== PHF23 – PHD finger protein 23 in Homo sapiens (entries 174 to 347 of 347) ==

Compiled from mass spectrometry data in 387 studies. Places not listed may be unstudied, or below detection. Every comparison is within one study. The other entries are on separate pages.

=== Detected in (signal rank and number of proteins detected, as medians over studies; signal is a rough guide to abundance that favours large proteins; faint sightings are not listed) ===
• CD34+ hematopoietic stem/progenitor cells [#4400 of 7000 (1 study)]
• A549 cells (Homo sapiens with Influenza A virus) [#5000 of 8800 (2 studies, 4600 to 5400)]
• BE(2)-C cells [#4600 of 7400 (1 study)]
• OVCAR-8 cells [#4300 of 6600 (1 study)]
• BLM cells [#4700 of 7700 (1 study)]
• NCI-H929 cells [#4900 of 8500 (1 study)]
• LS174T cells [#4100 of 6000 (1 study)]
• Ramos cells [#4400 of 6800 (1 study)]
• pericytes (Homo sapiens with Human immunodeficiency virus 1 with Severe acute respiratory syndrome coronavirus 2) [#4300 of 6500 (1 study)]
• MM.1S cells [#4500 of 7000 (3 studies, 3400 to 4800)]
• MRC-5 cells [#4100 of 5900 (1 study)]
• MDA-MB-231 cells [#4500 of 7000 (9 studies, middle half 3800 to 4600)]
• brain endothelial cells [#5000 of 8500 (1 study)]
• foreskin fibroblasts [#4600 of 7200 (1 study)]
• Mast97 cells [#5100 of 8700 (1 study)]
• pericytes (Homo sapiens with Severe acute respiratory syndrome coronavirus 2) [#4400 of 6500 (1 study)]
• iPSC-derived neuronal cells [#4700 of 7600 (1 study)]
• U937 cells [#4600 of 7300 (1 study)]
• medulloblastoma [#4900 of 8200 (1 study)]
• aortic endothelial cells [#5000 of 8600 (1 study)]
• OV81.2 cells [#4600 of 7200 (1 study)]
• kidney endothelial cells [#5100 of 8500 (1 study)]
• medulloblastoma tumor [#5000 of 8300 (1 study)]
• cardiac endothelial cells [#5100 of 8400 (1 study)]
• Huh7 cells (Homo sapiens with SARS coronavirus) [#4500 of 6500 (1 study)]
• lung endothelial cells [#5100 of 8500 (1 study)]
• pancreatic islets [#4600 of 6900 (1 study)]
• 293T cells (Homo sapiens with Severe acute respiratory syndrome coronavirus 2) [#4900 of 7600 (1 study)]
• cultured cancer cells [#5100 of 8300 (1 study)]
• cholangiocytes [#4900 of 7500 (1 study)]
• SNU-423 cells [#4600 of 6600 (1 study)]
• LPS141 cells [#5100 of 8200 (1 study)]
• 293T cells [#4900 of 7600 (1 study)]
• colon organoids [#4900 of 7500 (1 study)]
• Huh7 cells (Homo sapiens with Severe acute respiratory syndrome coronavirus 2) [#4900 of 7600 (1 study)]
• kidney tubulointerstitium [#4700 of 6800 (1 study)]
• HFFF2 cells (Homo sapiens with Human betaherpesvirus 5) [#4700 of 6800 (1 study)]
• HFFF-TERT fibroblasts (Homo sapiens with Human betaherpesvirus 5) [#5000 of 7800 (1 study)]
• VCaP cells [#4800 of 7100 (1 study)]
• Calu-3 cells [#5000 of 7400 (2 studies, 4800 to 5100)]
• D283 Med cells [#5600 of 9600 (1 study)]
• dermal fibroblasts [#5000 of 7500 (2 studies, 4500 to 5400)]
• SNU-C5 cells [#5100 of 8000 (1 study)]
• Calu-3 cells (Homo sapiens with Severe acute respiratory syndrome coronavirus 2) [#5000 of 7500 (2 studies, 4900 to 5100)]
• liver endothelial cells [#5300 of 8400 (1 study)]
• ARPE-19 cells [#5300 of 8300 (1 study)]
• ovarian tumor [#5200 of 8100 (2 studies, 5100 to 5400)]
• MCF10A cells [#5000 of 7400 (3 studies, 4400 to 5000)]
• KBM-7 cells [#5100 of 7500 (1 study)]
• COR-L24 cells [#5400 of 8500 (1 study)]
• A-498 cells [#5100 of 7400 (1 study)]
• SNU-C5 cells (Homo sapiens with Escherichia coli) [#5600 of 9100 (1 study)]
• blood outgrowth endothelial cells [#5500 of 8300 (1 study)]
• KCNR cells [#5700 of 8700 (1 study)]
• TT cells [#5500 of 8100 (1 study)]
• MD55A3 cells [#5300 of 7700 (1 study)]
• Merkel cell carcinoma xenograft tumor (Homo sapiens with Mus musculus) [#6500 of 11000 (1 study)]
• MAST109 cells [#6000 of 8700 (1 study)]
• kidney tubular epithelial cells [#6400 of 9200 (1 study)]
• colorectal tumor [#6800 of 10000 (1 study)]

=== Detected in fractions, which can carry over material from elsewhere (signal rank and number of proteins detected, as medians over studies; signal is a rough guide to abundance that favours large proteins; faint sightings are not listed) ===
• HBEC34-KT cells, culture medium [#1300 of 5000 (1 study)]

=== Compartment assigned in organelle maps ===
• nucleus [U2OS cells, NCI-H1568 cells, NCI-H1975 cells, NCI-H2009 cells, NCI-H727 cells, Flp-In 293 cells, SGBS preadipocytes]

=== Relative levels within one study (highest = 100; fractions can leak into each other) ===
• soft tissue cancer cell lines 100, haematopoietic and lymphoid cancer cell lines 92, endometrium cancer cell lines 91, bone cancer cell lines 88, down to thyroid cancer cells 19
• BT-549 cells 100, HCC1937 cells 83, SUM185PE cells 81, HCC1599 cells 78, down to MDA-MB-231 cells 58
• embryoid bodies 100, induced pluripotent stem cells 81, foreskin fibroblasts 42
• embryoid bodies 100, embryonic stem cells 100, foreskin fibroblasts 53
• A375 cells 100, SK-MEL-3 cells 78, RPMI-7951 cells 67, G-361 cells 60, down to SK-MEL-1 cells 41
• KYSE-270 cells 100, SU.86.86 cells 86, COR-L24 cells 46, TT cells 37
• HuH-1 cells 100, Hep3B cells 92, PH5CH hepatocytes 86, HepG2 cells 79, down to SNU-182 cells 29
• NCI-H1975 cells 100, SK-MEL-147 cells 84, MCF7 cells 81, Jurkat cells 77, down to A431 cells 41
• HuH-1 cells 100, Hep3B cells 92, PH5CH cells 85, HepG2 cells 79, down to SNU-182 cells 28
• A2780 cells 100, KURAMOCHI cells 70, ES-2 cells 51, IGROV1 cells 45, down to JHOC-5 cells 23
• MOLM-16 cells 100, K562 cells 70, NOMO-1 cells 49

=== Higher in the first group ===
• human 22Rv1 prostate cancer cells vs human RWPE-1 benign prostate epithelial cells; 22Rv1 prostate cancer cells vs benign RWPE-1 cells, both in MEM: 2.1-fold (n=3)
• human A549 cells; NS1 G184R vs NS1 G184 virus (dsRNA-binding mutant, F103/M106 background): quantified only in dsRBD mutant FM G184R (n=6)
• human HEK293T cells; MLN4924 (2 µM, 24 h) vs DMSO: 1.6-fold (n=3)
• human HFFF-TERT fibroblasts; MG132 (from 2 h after infection) vs no MG132, in vaccinia virus infection at 12 h: 1.3-fold (n=3)
• human induced pluripotent stem cells 201B7 vs human dermal fibroblasts HDF1388 in culture; iPSC 201B7 vs parental dermal fibroblasts: 2.5-fold (n=3)
• human K029A melanoma cells; chronic BRAF-inhibitor resistant vs parental, both DMSO-treated: 1.7-fold (n=3)
• human PaTu-8902 pancreatic cancer cells; 5 uM brequinar (7 days) vs DMSO: 1.6-fold (n=3)

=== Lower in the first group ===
• human 22Rv1 prostate cancer cells; PeS-9 (4 µM, 48 h) vs DMSO vehicle: 1.9-fold (n=3)
• human A549 lung adenocarcinoma cells; bleomycin (60 ug/mL, 72 h) vs DMSO control: 1.8-fold (n=5)
• human ASC/TERT1 adipose-derived mesenchymal stem cells carrying an empty vector; osteogenic induction for 14 days vs growth medium (day 0), mock control cells: 1.6-fold (n=3)
• primary B cells isolated from human peripheral blood and cultured; EBV infection (4 days) vs uninfected: 1.6-fold (n=3)
• primary B cells isolated from human peripheral blood and cultured; EBV infection (7 days) vs uninfected: 1.5-fold (n=3)
• primary B cells isolated from human peripheral blood and cultured; EBV infection (14 days) vs uninfected: 1.7-fold (n=3)
• primary B cells isolated from human peripheral blood and cultured; EBV infection (28 days) vs uninfected: 1.8-fold (n=3)
• 10-week cortical organoids differentiated from human induced pluripotent stem cells vs human induced pluripotent stem cells (UCLiOO017-A-1 line); cortical organoids (IDMA medium) vs undifferentiated iPSCs: 10-fold (n=3)
• FACS-sorted erythroid cells from in vitro differentiation of human CD34+ hematopoietic stem and progenitor cells; polychromatophilic stage vs late basophilic stage: quantified only in LBaso (n=4)
• patient-derived GNS166 glioma stem cells cultured as adherent neural stem cell cultures; 5 µM FRB44 vs untreated: 2.1-fold (n=4)
• human HEK293 cells; alternative oxidase expression vs none, in COX6B1 knockout cells: 2.7-fold (n=3, technical repeats)
• human HEK293 cells; cycloheximide (100 µg/ml, 24 h) vs DMSO: 1.3-fold (n=3)
• human HEK293 cells; CC-885 (1 µM, 24 h) vs DMSO: 1.4-fold (n=3)
• CD34-positive hematopoietic stem cells from mobilized peripheral blood of healthy donors, expanded in vitro; 14 days on 3D PDMS scaffolds vs day 0: 1.9-fold (n=4)
• NP-40-insoluble fraction of human IMR90 lung fibroblasts; replicative senescent vs proliferative: 1.5-fold (n=4)
• NP-40-soluble fraction of human IMR90 lung fibroblasts; replicative senescent vs proliferative, both ATP-supplemented: 1.9-fold (n=4)
• induced hepatocytes differentiated from human iPSCs in culture vs human induced pluripotent stem cells; induced hepatocytes vs iPSCs, both control: 2.9-fold (n=5)
• human hiPSC-derived Ngn2-induced neurons vs human hiPSCs; Ngn2-induced neurons (18 days) vs hiPSCs: 3.8-fold (n=2)
• human iPSC-derived cells carrying doxycycline-inducible NGN2, cultured feeder-free; day 7 of neuronal induction vs undifferentiated iPSCs: 2.5-fold (n=3)
• human iPSC-derived cells carrying doxycycline-inducible NGN2, cultured feeder-free; day 14 of neuronal induction vs undifferentiated iPSCs: 3.2-fold (n=3)
• human iPSC-derived endothelial cells vs human induced pluripotent stem cells; iPSC-derived endothelial cells (day 21) vs undifferentiated iPSCs: 2.8-fold (n=3)
• human induced pluripotent stem cells differentiated into keratinocytes in culture; day 17 of differentiation vs day 0: 2.1-fold (n=5)
• human KOLF2.1J iPSCs differentiated into neurons in culture; day 7 of neuronal differentiation vs undifferentiated iPSCs: 1.8-fold (n=5)
• human KOLF2.1J iPSCs differentiated into neurons in culture; day 10 of neuronal differentiation vs undifferentiated iPSCs: 3.4-fold (n=5)
• human KOLF2.1J iPSCs differentiated into neurons in culture; day 14 of neuronal differentiation vs undifferentiated iPSCs: 4.4-fold (n=5)
• human KOLF2.1J iPSCs differentiated into neurons in culture; day 21 of neuronal differentiation vs undifferentiated iPSCs: 4.9-fold (n=5)
• human KOLF2.1J iPSCs differentiated into neurons in culture; day 28 of neuronal differentiation vs undifferentiated iPSCs: 3.6-fold (n=5)
• human NGN3-inducible iPSC-derived neurons (NGN3m line) differentiated in culture; day 5 vs day 0 of doxycycline-induced NGN3 differentiation: 2.2-fold (n=3)
• human NGN3-inducible iPSC-derived neurons (NGN3m line) differentiated in culture; day 5 vs day 3 of doxycycline-induced NGN3 differentiation: 1.8-fold (n=3)
• human Ff-I01 iPSCs differentiated into hepatocyte-like cells in 2D culture; day 9 of differentiation vs day 0 iPSCs: 1.5-fold (n=3)
• human Ff-I01 iPSCs differentiated into hepatocyte-like cells in 2D culture; day 11 of differentiation vs day 0 iPSCs: 1.5-fold (n=3)
• human Ff-I01 iPSCs differentiated into hepatocyte-like cells in 2D culture; day 13 of differentiation vs day 0 iPSCs: 1.9-fold (n=3)
• human Ff-I01 iPSCs differentiated into hepatocyte-like cells in 2D culture; day 17 of differentiation vs day 0 iPSCs: 2.3-fold (n=2)
• human Ff-I01 iPSCs differentiated into hepatocyte-like cells in 2D culture; day 21 of differentiation vs day 0 iPSCs: 2.6-fold (n=3)
• human Jurkat T cells; activation for 18 h vs unstimulated: 1.6-fold (n=3)
• human KM-12 colorectal cancer cells; 100 nM CG-428 (2 h) vs DMSO: 1.5-fold (n=3)
• human MCF7 breast cancer cells; long-term estrogen-deprived (LTED) cells in their own estrogen-free medium vs parental cells in normal medium: 1.6-fold (n=3)
• human MCF7 breast cancer cells; long-term estrogen deprivation vs parental regular medium: 1.5-fold (n=3)
• human MDA-MB-231 triple-negative breast cancer cells; cisplatin-resistant vs cisplatin-sensitive: 1.5-fold (n=3)
• human MDA-MB-231 breast cancer cells; palbociclib (7 days) vs DMSO, in serum-containing medium: 1.7-fold (n=2)
• human MDA-MB-231 breast cancer cells; palbociclib (7 days) vs DMSO, serum-free medium for the last 24 h: 1.5-fold (n=3)
• human MM1.S multiple myeloma cells; dexamethasone plus spironolactone 10 µM vs solvent control: 1.6-fold (n=4)
• human OV231 ovarian cancer cells; wheldone (1 µM, 24 h) vs DMSO: 1.8-fold (n=3)
• human high-grade serous ovarian cancer cells; BCL2 inhibitor (72 h) vs DMSO: quantified only in DMSO (n=3)
• human high-grade serous ovarian cancer cells; MEK inhibitor (72 h) vs DMSO: quantified only in DMSO (n=3)
• human ReNcell neural stem cells differentiated into neurons; day 18 vs day 0 of neuronal induction, 2D culture: 1.6-fold (n=2)
• human ReNcell neural stem cells differentiated into neurons; day 3 vs day 0 of neuronal induction, 3D culture: 1.4-fold (n=2)
• human SH-SY5Y neuroblastoma cells; FT671 vs DMSO, undifferentiated: 2-fold (n=3)
• human SH-SY5Y neuroblastoma cells; retinoic acid in 10% FBS for 6 days vs undifferentiated: 1.8-fold (n=3)
• human SK-N-BE2 neuroblastoma cells; VZV infection (48 h) vs uninfected: 1.6-fold (n=12)
• PMA-differentiated human THP-1 macrophages; MVA infection (12 h) vs mock-infected (12 h): 1.5-fold (n=2)
• PMA-differentiated human THP-1 macrophages; MVA infection with cytosine arabinoside (12 h) vs mock-infected (12 h): 1.4-fold (n=2)
• human naive pluripotent stem cells differentiated in 2D culture toward trophectoderm; 2% DMSO vs N2B27 medium without DMSO: 1.7-fold
• human U937 promonocytic cells; DON vs untreated: 1.5-fold (n=3)
• human U937 promonocytic cells; DON plus prostratin vs untreated: 1.6-fold (n=3)

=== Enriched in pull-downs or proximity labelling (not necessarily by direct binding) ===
• PhastID proximity-labeling streptavidin pull-downs from human A549 cells; KRAS G12C PhastID pull-down vs no-bait control: 9.4-fold (n=3)
• PhastID proximity-labeling streptavidin pull-downs from human A549 cells; KRAS G12D PhastID pull-down vs no-bait control: 17-fold (n=3)
• PhastID proximity-labeling streptavidin pull-downs from human A549 cells; KRAS G12V PhastID pull-down vs no-bait control: 320-fold (n=3)
• His-tag pull-downs from cultured human cells; His-VAPA pull-down vs His-GFP alone: 2.2-fold (n=4)
• streptavidin pull-downs of biotinylated proteins from human HEK293 Flp-In T-REx cells expressing FLAG-TurboID constructs; full-length RNPS1-TurboID vs NLS-TurboID control: 2.2-fold (n=4)
• streptavidin pull-downs from human HEK293T cells transiently expressing BirA* fusion proteins; HDAC1-BirA* pull-down vs BirA*-NLS: 4.5-fold (n=3)
• human 293T cells; organic solvent extraction followed by Ti4+-IMAC capture vs total cell lysate: quantified only in Ti4+-IMAC capture (n=3)
• native mononucleosome chromatin immunoprecipitates from human HEK293T cells; VPS72 antibody IP vs GFP antibody IP: quantified only in VPS72 IP (n=2)

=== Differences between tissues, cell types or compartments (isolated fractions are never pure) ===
• Homo sapiens CD4+ T cells; membrane/organelle fraction vs cytosol, resting cells: 2.6-fold higher (n=3)
• laser-microdissected epithelial cells from human fallopian tube lesions and high-grade serous carcinoma; FOXJ1-positive vs FOXJ1-negative epithelium: 1.6-fold lower (n=25)
• Homo sapiens; fibroblasts vs iPSCs: 1.7-fold lower (n=3)
• Homo sapiens; foreskin fibroblasts vs H9 embryonic stem cells: 1.9-fold lower (n=3)
• Homo sapiens; foreskin fibroblasts vs HS980 embryonic stem cells: 1.4-fold lower (n=3)
• Homo sapiens; HLE cells vs PH5CH hepatocytes: 1.6-fold lower (n=3)
• Homo sapiens; HT-29 cells vs iPSCs: 1.6-fold lower (n=3)
• Homo sapiens; HUVECs vs iPSCs: 4.5-fold lower (n=3)
• Homo sapiens iPSC-derived cortical neurons; neurites vs somata, wild-type ZNF804A: 2.8-fold lower (n=5)
• Homo sapiens; KURAMOCHI vs OVSAHO cells: 2.1-fold higher (n=6)
• Homo sapiens; KURAMOCHI vs NIHOVCAR3 cells: 3-fold higher (n=6)
• Homo sapiens; KURAMOCHI vs CAOV3 cells: 2.2-fold higher (n=6)
• Homo sapiens; RKO cells vs iPSCs: 1.4-fold lower (n=3)

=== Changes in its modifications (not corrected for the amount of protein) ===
• S124 phosphorylation (Q9BUL5): human HaCaT cells; 10% serum (10 min) vs untreated: 12-fold higher (n=4)
• S124 phosphorylation (Q9BUL5): human ML-1 cells; 10% serum (10 min) vs untreated: 140-fold higher (n=4)
• S124 phosphorylation (Q9BUL5): human retinal pigment epithelial cells; USP7 inhibitor (2 h) vs untreated: 1.5-fold higher (n=3)
• S124 phosphorylation (Q9BUL5): human retinal pigment epithelial cells; USP7 inhibitor (4 h) vs untreated: 2.1-fold higher (n=2)
• S124 phosphorylation (Q9BUL5): human retinal pigment epithelial cells; okadaic acid vs untreated: 3.9-fold higher (n=3)
• S147 phosphorylation (Q9BUL5): human BT-474 cells; 10% serum (10 min) vs untreated: 13-fold higher (n=4)
• S147 phosphorylation (Q9BUL5): human cardiac myocytes (HCM) in culture; 10% serum (10 min) vs untreated: 54-fold higher (n=4)
• S147 phosphorylation (Q9BUL5): human DLD-1 cells; 10% serum (10 min) vs untreated: 38-fold higher (n=4)
• S150 phosphorylation (Q9BUL5): human BT-474 cells; 10% serum (10 min) vs untreated: 1.8-fold higher (n=4)
• S150 phosphorylation (Q9BUL5): human HaCaT cells; 10% serum (10 min) vs untreated: 1.8-fold higher (n=4)
• S150 phosphorylation (Q9BUL5): human MCF-7 breast cancer cells; FGF4 (1 h) vs untreated: 6.4-fold higher (n=3)
• S150 phosphorylation (Q9BUL5): human MIA PaCa-2 cells; 10% serum (10 min) vs untreated: 160-fold lower (n=4)
• S400 phosphorylation (Q9BUL5): human BL-2 Burkitt lymphoma cells; 30 min anti-IgM stimulation vs unstimulated, both with DMSO solvent: 2.8-fold higher (n=2)
• S64 phosphorylation (Q9BUL5): human BT-474 cells; 10% serum (10 min) vs untreated: 2-fold lower (n=4)
• S74 phosphorylation (Q9BUL5): human RPE1 epithelial cells; DYRK1B-SFB overexpression (doxycycline, 36 h) vs DYRK1B control line: 2.8-fold lower (n=2)
• S74 phosphorylation (Q9BUL5): human SW-480 colorectal adenocarcinoma cells; LB-100 (4 µM, 12 h) vs untreated: 2.1-fold lower (n=4)
• S9 phosphorylation (Q9BUL5): human PANC-1 pancreatic carcinoma cells; vvDD-IL2 vaccinia virus infection vs mock: 1.5-fold higher (n=4)
• T126 phosphorylation (Q9BUL5): human cardiac myocytes (HCM) in culture; 10% serum (10 min) vs untreated: 42-fold higher (n=4)